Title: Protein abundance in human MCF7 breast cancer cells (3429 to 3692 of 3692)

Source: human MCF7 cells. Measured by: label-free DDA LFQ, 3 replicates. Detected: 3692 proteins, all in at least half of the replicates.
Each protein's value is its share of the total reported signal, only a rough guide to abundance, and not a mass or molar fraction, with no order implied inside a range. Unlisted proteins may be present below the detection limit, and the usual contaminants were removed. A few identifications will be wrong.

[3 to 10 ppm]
gene	protein
AAGAB	Alpha- and gamma-adaptin-binding protein p34
ABCB10	ATP-binding cassette sub-family B member 10, mitochondrial
ABCB6	ATP-binding cassette sub-family B member 6
ADAM15	Disintegrin and metalloproteinase domain-containing protein 15
ADD1	Alpha-adducin
AK6	Adenylate kinase isoenzyme 6
AKAP13	A-kinase anchor protein 13
ALG8	Dolichyl pyrophosphate Glc1Man9GlcNAc2 alpha-1,3-glucosyltransferase
ANAPC1	Anaphase-promoting complex subunit 1
ANAPC5	Anaphase-promoting complex subunit 5
ANKRD50	Ankyrin repeat domain-containing protein 50
ARAP1	Arf-GAP with Rho-GAP domain, ANK repeat and PH domain-containing protein 1
ARFGEF1	Brefeldin A-inhibited guanine nucleotide-exchange protein 1
ARFGEF3	Brefeldin A-inhibited guanine nucleotide-exchange protein 3
ARHGEF7	Rho guanine nucleotide exchange factor 7
ASAP2	Arf-GAP with SH3 domain, ANK repeat and PH domain-containing protein 2
ATP6V0A2	V-type proton ATPase 116 kDa subunit a 2
BAIAP2L1	BAR/IMD domain-containing adapter protein 2-like 1
BICD2	Protein bicaudal D homolog 2
BLMH	Bleomycin hydrolase
BNIP1	Vesicle transport protein SEC20
BRD8	Bromodomain-containing protein 8
C5orf22	UPF0489 protein C5orf22
CARD19	Caspase recruitment domain-containing protein 19
CBFB	Core-binding factor subunit beta
CBL	E3 ubiquitin-protein ligase CBL
CCNB1	G2/mitotic-specific cyclin-B1
CHD1	Chromodomain-helicase-DNA-binding protein 1
CLASP1	CLIP-associating protein 1
COMMD4	COMM domain-containing protein 4
CPD	Carboxypeptidase D
CUL4A	Cullin-4A
CWC22	Pre-mRNA-splicing factor CWC22 homolog
DHRS13	Dehydrogenase/reductase SDR family member 13
DHX8	ATP-dependent RNA helicase DHX8
DICER1	Endoribonuclease Dicer
DPH2	2-(3-amino-3-carboxypropyl)histidine synthase subunit 2
EIF2D	Eukaryotic translation initiation factor 2D
ELP3	Elongator complex protein 3
ERCC6L	DNA excision repair protein ERCC-6-like
ESR1	Estrogen receptor
FAM234A	Protein FAM234A
FAR1	Fatty acyl-CoA reductase 1
FRYL	Protein furry homolog-like
FTO	Alpha-ketoglutarate-dependent dioxygenase FTO
GPR107	Protein GPR107
HACL1	2-hydroxyacyl-CoA lyase 1
HELZ2	3'-5' exoribonuclease HELZ2
HMGCR	3-hydroxy-3-methylglutaryl-coenzyme A reductase
IFI35	Interferon-induced 35 kDa protein
INPP5K	Inositol polyphosphate 5-phosphatase K
IPO11	Importin-11
IRF9	Interferon regulatory factor 9
IVNS1ABP	Influenza virus NS1A-binding protein
KAT7	Histone acetyltransferase KAT7
KEAP1	Kelch-like ECH-associated protein 1
KIF1A	Kinesin-like protein KIF1A
LDLR	Low-density lipoprotein receptor
LLGL1	Lethal(2) giant larvae protein homolog 1
LPGAT1	Acyl-CoA:lysophosphatidylglycerol acyltransferase 1
LRRC40	Leucine-rich repeat-containing protein 40
LRRC41	Leucine-rich repeat-containing protein 41
LRRC58	Leucine-rich repeat-containing protein 58
MADD	MAP kinase-activating death domain protein
MAPK9/MAPK10	Mitogen-activated protein kinase 9
MARS2	Methionine--tRNA ligase, mitochondrial
MB	Myoglobin
MCL1	Induced myeloid leukemia cell differentiation protein Mcl-1
MDN1	Midasin
ME2	NAD-dependent malic enzyme, mitochondrial
MED23	Mediator of RNA polymerase II transcription subunit 23
MED4	Mediator of RNA polymerase II transcription subunit 4
MIS18A	Protein Mis18-alpha
MKRN2	E3 ubiquitin-protein ligase makorin-2
MON2	Protein MON2 homolog
MPHOSPH6	M-phase phosphoprotein 6
MRPL52	Large ribosomal subunit protein mL52
MRPS21	Small ribosomal subunit protein bS21m
MUC5B	Mucin-5B
MYD88	Myeloid differentiation primary response protein MyD88
N4BP3	NEDD4-binding protein 3
NAA30	N-alpha-acetyltransferase 30
NDUFAF1	Complex I intermediate-associated protein 30, mitochondrial
NIPBL	Nipped-B-like protein
NKAP	NF-kappa-B-activating protein
NOA1	Nitric oxide-associated protein 1
NT5C	5'(3')-deoxyribonucleotidase, cytosolic type
NT5DC3	5'-nucleotidase domain-containing protein 3
NUDT19	Acyl-coenzyme A diphosphatase NUDT19
OCRL	Inositol polyphosphate 5-phosphatase OCRL
OSBPL10	Oxysterol-binding protein-related protein 10
P3H1	Prolyl 3-hydroxylase 1
PAAF1	Proteasomal ATPase-associated factor 1
PARD3	Partitioning defective 3 homolog
PI4KA	Phosphatidylinositol 4-kinase alpha
PKMYT1	Membrane-associated tyrosine- and threonine-specific cdc2-inhibitory kinase
PKN1	Serine/threonine-protein kinase N1
POGLUT3	Protein O-glucosyltransferase 3
POLG2	DNA polymerase subunit gamma-2
POLR2G	DNA-directed RNA polymerase II subunit RPB7
POLR2L	DNA-directed RNA polymerases I, II, and III subunit RPABC5
PPP1CC	Serine/threonine-protein phosphatase PP1-gamma catalytic subunit
PRKAB1	5'-AMP-activated protein kinase subunit beta-1
PSMG3	Proteasome assembly chaperone 3
PTPMT1	Phosphatidylglycerophosphatase and protein-tyrosine phosphatase 1
QRICH1	Transcriptional regulator QRICH1
RBM33	RNA-binding protein 33
RBM4B	RNA-binding protein 4B
RETSAT	All-trans-retinol 13,14-reductase
RFC1	Replication factor C subunit 1
RHOB	Rho-related GTP-binding protein RhoB
RIMOC1	RAB7A-interacting MON1-CCZ1 complex subunit 1
SCAMP4	Secretory carrier-associated membrane protein 4
SLC29A1	Equilibrative nucleoside transporter 1
SMC6	Structural maintenance of chromosomes protein 6
SPG7	Mitochondrial inner membrane m-AAA protease component paraplegin
SPNS1	Protein spinster homolog 1
SRR	Serine racemase
STAU2	Double-stranded RNA-binding protein Staufen homolog 2
STK10	Serine/threonine-protein kinase 10
STK11IP	Serine/threonine-protein kinase 11-interacting protein
STX18	Syntaxin-18
SUGP1	SURP and G-patch domain-containing protein 1
SUGP2	SURP and G-patch domain-containing protein 2
SUPV3L1	ATP-dependent RNA helicase SUPV3L1, mitochondrial
TBC1D5	TBC1 domain family member 5
TELO2	Telomere length regulation protein TEL2 homolog
TMX3	Protein disulfide-isomerase TMX3
TOR2A	Torsin-2A
TRMT1	tRNA (guanine(26)-N(2))-dimethyltransferase
TRUB1	Pseudouridylate synthase TRUB1
TSSC4	U5 small nuclear ribonucleoprotein TSSC4
TTC4	Tetratricopeptide repeat protein 4
TYSND1	Peroxisomal leader peptide-processing protease
UBE2E1	Ubiquitin-conjugating enzyme E2 E1
UBE2G1	Ubiquitin-conjugating enzyme E2 G1
UBE2Q1	Ubiquitin-conjugating enzyme E2 Q1
USP3	Ubiquitin carboxyl-terminal hydrolase 3
USP48	Ubiquitin carboxyl-terminal hydrolase 48
VPS53	Vacuolar protein sorting-associated protein 53 homolog
WASH3P/WASH2P	Putative WAS protein family homolog 3
YJU2	Splicing factor YJU2
ZNF687	Zinc finger protein 687
ZNF703	Zinc finger protein 703
ZNRF1	E3 ubiquitin-protein ligase ZNRF1

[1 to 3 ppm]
gene	protein_name
ACAP2	Arf-GAP with coiled-coil, ANK repeat and PH domain-containing protein 2
AKT2	RAC-beta serine/threonine-protein kinase
ANO6	Anoctamin-6
ARFRP1	ADP-ribosylation factor-related protein 1
ARHGEF2	Rho guanine nucleotide exchange factor 2
ARMC8	Armadillo repeat-containing protein 8
ATXN3	Ataxin-3
BCL2L1	Bcl-2-like protein 1
BCL9L	B-cell CLL/lymphoma 9-like protein
C6orf89	Bombesin receptor-activated protein C6orf89
CANT1	Soluble calcium-activated nucleotidase 1
CDC23	Cell division cycle protein 23 homolog
CDC42BPG	Serine/threonine-protein kinase MRCK gamma
CDH3	Cadherin-3
CLCN7	H(+)/Cl(-) exchange transporter 7
CNNM4/CNNM2	Metal transporter CNNM4
COMMD5	COMM domain-containing protein 5
COX15	Heme A synthase COX15
CTNNAL1	Alpha-catulin
DCP1A	mRNA-decapping enzyme 1A
DDX52	Probable ATP-dependent RNA helicase DDX52
DLG5	Disks large homolog 5
DNTTIP1	Deoxynucleotidyltransferase terminal-interacting protein 1
DST	Dystonin
DUS2	tRNA-dihydrouridine(20) synthase [NAD(P)+]-like
EIF4G3	Eukaryotic translation initiation factor 4 gamma 3
EML3	Echinoderm microtubule-associated protein-like 3
EZH2	Histone-lysine N-methyltransferase EZH2
FAM114A2	Protein FAM114A2
FAM120C	Constitutive coactivator of PPAR-gamma-like protein 2
FHOD1	FH1/FH2 domain-containing protein 1
FNBP4	Formin-binding protein 4
FTSJ1	tRNA (cytidine(32)/guanosine(34)-2'-O)-methyltransferase
GGA2	ADP-ribosylation factor-binding protein GGA2
GOLT1B	Vesicle transport protein GOT1B
GTF2E2	Transcription initiation factor IIE subunit beta
HIRIP3	HIRA-interacting protein 3
HSF1	Heat shock factor protein 1
IGSF1	Immunoglobulin superfamily member 1
INTS2	Integrator complex subunit 2
INTS6	Integrator complex subunit 6
ISG20L2	Interferon-stimulated 20 kDa exonuclease-like 2
MED20	Mediator of RNA polymerase II transcription subunit 20
MINPP1	Multiple inositol polyphosphate phosphatase 1
MPRIP	Myosin phosphatase Rho-interacting protein
MPV17L2	Mpv17-like protein 2
MSH3	DNA mismatch repair protein Msh3
MTA3	Metastasis-associated protein MTA3
NAF1	H/ACA ribonucleoprotein complex non-core subunit NAF1
NBEAL2	Neurobeachin-like protein 2
NDRG1	Protein NDRG1
NECAP1	Adaptin ear-binding coat-associated protein 1
NFATC2IP	NFATC2-interacting protein
OAS1	2'-5'-oligoadenylate synthase 1
ORC3	Origin recognition complex subunit 3
ORC4	Origin recognition complex subunit 4
ORC5	Origin recognition complex subunit 5
OSBPL11	Oxysterol-binding protein-related protein 11
PALLD	Palladin
PCM1	Pericentriolar material 1 protein
PDK3	[Pyruvate dehydrogenase (acetyl-transferring)] kinase isozyme 3, mitochondrial
PDPK2P/PDPK1	Putative 3-phosphoinositide-dependent protein kinase 2
PDSS2	All trans-polyprenyl-diphosphate synthase PDSS2
PHF23	PHD finger protein 23
POLA1	DNA polymerase alpha catalytic subunit
POLR1B	DNA-directed RNA polymerase I subunit RPA2
POMT1	Protein O-mannosyl-transferase 1
POP4	Ribonuclease P protein subunit p29
PPM1D	Protein phosphatase 1D
PPP4R1	Serine/threonine-protein phosphatase 4 regulatory subunit 1
PRXL2B	Prostamide/prostaglandin F synthase
PTGFRN	Prostaglandin F2 receptor negative regulator
PUM2	Pumilio homolog 2
PYURF	Protein preY, mitochondrial
RAB12	Ras-related protein Rab-12
RAD51C	DNA repair protein RAD51 homolog 3
RBM38/RBM24	RNA-binding protein 38
RBMXL1	RNA binding motif protein, X-linked-like-1
RPUSD2	Pseudouridylate synthase RPUSD2
RSBN1	Lysine-specific demethylase 9
RUSF1	RUS family member 1
SBNO1	Protein strawberry notch homolog 1
SELENOO	Protein adenylyltransferase SelO, mitochondrial
SENP3	Sentrin-specific protease 3
SGF29	SAGA-associated factor 29
SLC38A10	Solute carrier family 38 member 10
SMAP2	Stromal membrane-associated protein 2
SMARCA2	SWI/SNF-related matrix-associated actin-dependent regulator of chromatin subfamily A member 2
SMYD3	Histone-lysine N-methyltransferase SMYD3
SNX8	Sorting nexin-8
STAP2	Signal-transducing adaptor protein 2
STK3	Serine/threonine-protein kinase 3
SUDS3	Sin3 histone deacetylase corepressor complex component SDS3
TAB1	TGF-beta-activated kinase 1 and MAP3K7-binding protein 1
TAF7	Transcription initiation factor TFIID subunit 7
TAOK1	Serine/threonine-protein kinase TAO1
TAOK3	Serine/threonine-protein kinase TAO3
TBC1D15	TBC1 domain family member 15
TBC1D2	TBC1 domain family member 2A
TBC1D24	TBC1 domain family member 24
THBD	Thrombomodulin
TIMM17A	Mitochondrial import inner membrane translocase subunit Tim17-A
TIPIN	TIMELESS-interacting protein
TPRKB	EKC/KEOPS complex subunit TPRKB
TRIAP1	TP53-regulated inhibitor of apoptosis 1
TRIM32	E3 ubiquitin-protein ligase TRIM32
TSPAN14	Tetraspanin-14
TUBGCP3	Gamma-tubulin complex component 3
UBL7	Ubiquitin-like protein 7
UBLCP1	Ubiquitin-like domain-containing CTD phosphatase 1
UNC13D	Protein unc-13 homolog D
USP19	Ubiquitin carboxyl-terminal hydrolase 19
USP36	Ubiquitin carboxyl-terminal hydrolase 36
VPS11	Vacuolar protein sorting-associated protein 11 homolog
VPS35L	VPS35 endosomal protein-sorting factor-like
VTI1A	Vesicle transport through interaction with t-SNAREs homolog 1A
WNK1	Serine/threonine-protein kinase WNK1
YBX2	Y-box-binding protein 2
ZNG1A/ZNG1B/ZNG1E/…	Zinc-regulated GTPase metalloprotein activator 1A